**YPK1 Serine/threonine-protein kinase YPK1 in Saccharomyces cerevisiae**

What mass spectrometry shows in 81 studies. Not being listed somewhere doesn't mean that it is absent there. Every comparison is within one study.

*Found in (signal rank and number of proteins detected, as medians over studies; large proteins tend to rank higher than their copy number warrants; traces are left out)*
• meiotic cells [no. 590 of 2600 (1 study)]
• cultured cells [no. 1100 of 3200 (73 studies, middle half 880 to 1500)]
• colonies [no. 1400 of 2500 (1 study)]

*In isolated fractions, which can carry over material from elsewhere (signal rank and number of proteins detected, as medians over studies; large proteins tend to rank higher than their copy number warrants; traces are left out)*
• cultured cells, 12,000 g pellet [no. 520 of 3600 (1 study)]
• cultured cells, 24,000 g pellet [no. 590 of 3400 (1 study)]
• cultured cells, 6,000 g pellet [no. 680 of 4000 (1 study)]
• cultured cells, 78,000 g pellet [no. 580 of 2800 (1 study)]
• cultured cells, chromatin [no. 810 of 4600 (1 study)]
• cultured cells, cytosol [no. 690 of 2600 (1 study)]
• cultured cells, insoluble fraction [no. 830 of 3300 (1 study)]
• cultured cells, carbonate-washed membranes [no. 800 of 2900 (1 study)]
• cultured cells, 3,000 g pellet [no. 950 of 3900 (1 study)]
• cultured cells, soluble fraction [no. 800 of 2700 (1 study)]
• cultured cells, 1,000 g pellet [no. 980 of 3900 (1 study)]

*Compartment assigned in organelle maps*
• cytosol [yeast cells]

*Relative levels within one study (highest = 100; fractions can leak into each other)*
• fractions of cultured cells: carbonate-washed membranes 100, crude membranes 68, ER membranes, Rtn1 immunoisolation 59, whole 44

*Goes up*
• tunicamycin (4 h) vs untreated — wild-type Saccharomyces cerevisiae cells grown in SCD medium — 1.7× (n=4)
• 37 °C for 30 min then recovery at 25 °C vs 25 °C — soluble fraction of Saccharomyces cerevisiae cultures — 2× (n=3)
• 42 °C for 30 min then recovery at 25 °C vs 25 °C — soluble fraction of Saccharomyces cerevisiae cultures — 1.9× (n=3)
• 42 °C for 30 min vs 25 °C, Hsf1-depleted Msn2/4-deleted cells — Saccharomyces cerevisiae anchor-away strain cells — 1.5× (n=3)
• 8 mM DTT (2 h) vs untreated — whole-cell homogenate of Saccharomyces cerevisiae (strain SSY122) cells grown in SCD medium — 1.5× (n=3)
• 2 ug/ml tunicamycin (3 h) vs untreated — whole-cell homogenate of Saccharomyces cerevisiae (strain SSY122) cells grown in SCD medium — 1.7× (n=3)

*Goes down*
• 46 °C for 30 min vs 25 °C — soluble fraction of Saccharomyces cerevisiae cultures — 6.2× (n=3)

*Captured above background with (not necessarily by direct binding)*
• GFP-Sgt1 pull-down vs GFP alone, at 30 °C — anti-GFP pull-downs from Saccharomyces cerevisiae cells expressing GFP or GFP-Sgt1 — 2.2× (n=4)
• V5-Pdr3 pull-down vs untagged control, both under import stress — anti-V5 pull-downs of V5-Pdr3 from W303 yeast cells vs anti-V5 pull-downs from W303 yeast cells (no V5 tag control) — 4.2× (n=2)

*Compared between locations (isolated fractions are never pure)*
• pellet vs supernatant fraction, unstressed — high-speed sedimentation fractions of cross-linked lysate of Saccharomyces cerevisiae cells expressing Myc-tagged Tpk3 — 1.8× higher (n=3)

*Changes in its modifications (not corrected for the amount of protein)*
• S170 phosphorylation (P12688): rapamycin for 1 h vs untreated, in npr1 deletion cells — Saccharomyces cerevisiae cells grown in synthetic dextrose complete medium — 1.5× higher (n=3)
• S170 phosphorylation (P12688): nitrogen starvation vs exponential growth, wild type — Saccharomyces cerevisiae wild-type cells grown in synthetic dextrose complete medium — 21× higher (n=6)
• S46 phosphorylation (P12688): 8 days of starvation vs exponential growth, both untreated — Saccharomyces cerevisiae cells grown in SD medium — quantified only in day 8 untreated (n=3)
• S63 phosphorylation (P12688): nitrogen starvation vs exponential growth, wild type — Saccharomyces cerevisiae wild-type cells grown in synthetic dextrose complete medium — 3.8× higher (n=6)
• S644 phosphorylation (P12688): nitrogen starvation vs exponential growth, wild type — Saccharomyces cerevisiae wild-type cells grown in synthetic dextrose complete medium — 1.6× lower (n=6)
• S644 phosphorylation (P12688): starvation vs exponential growth — Saccharomyces cerevisiae BY4741 cells — 8.1× lower (n=2)
• S653 phosphorylation (P12688): starvation vs exponential growth — Saccharomyces cerevisiae BY4741 cells — 5.4× lower (n=2)
• S71 phosphorylation (P12688): nitrogen starvation vs exponential growth, wild type — Saccharomyces cerevisiae wild-type cells grown in synthetic dextrose complete medium — 1.5× higher (n=6)
• S71 phosphorylation (P12688): starvation vs exponential growth — Saccharomyces cerevisiae BY4741 cells — 3.9× lower (n=2)
• T504 phosphorylation (P12688): starvation vs exponential growth — Saccharomyces cerevisiae BY4741 cells — 3.6× lower (n=2)
• T57 phosphorylation (P12688): rapamycin for 1 h vs untreated, in npr1 deletion cells — Saccharomyces cerevisiae cells grown in synthetic dextrose complete medium — 2× lower (n=3)
• T57 phosphorylation (P12688): 8 days of starvation vs exponential growth, both untreated — Saccharomyces cerevisiae cells grown in SD medium — 2.2× lower (n=3)
• T57 phosphorylation (P12688): heat shock vs exponential growth, both untreated — Saccharomyces cerevisiae cells grown in SD medium — 2.7× higher (n=3)
• T57 phosphorylation (P12688): nitrogen starvation vs exponential growth, wild type — Saccharomyces cerevisiae wild-type cells grown in synthetic dextrose complete medium — 3.8× lower (n=6)
• T57 phosphorylation (P12688): starvation vs exponential growth — Saccharomyces cerevisiae BY4741 cells — 2.5× lower (n=2)
• T662 phosphorylation (P12688): nitrogen starvation vs exponential growth, wild type — Saccharomyces cerevisiae wild-type cells grown in synthetic dextrose complete medium — 1.7× lower (n=6)